## SAUSA300_0517 (Putative TrmH family tRNA/rRNA methyltransferase), Staphylococcus aureus

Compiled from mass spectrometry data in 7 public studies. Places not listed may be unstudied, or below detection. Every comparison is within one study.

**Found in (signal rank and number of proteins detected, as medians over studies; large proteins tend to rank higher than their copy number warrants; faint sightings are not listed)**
cultured cells	no. 420 of 1400 (7 studies, 300 to 620)

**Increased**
secreted proteins from Staphylococcus aureus USA300 LAC cultures grown in TSB | 16 h vs 3 h of growth | 1.5-fold (n=4)
Staphylococcus aureus JE2 (MRSA) cultures grown on agar | growth in milk vs growth on BHI | 1.8-fold (n=5)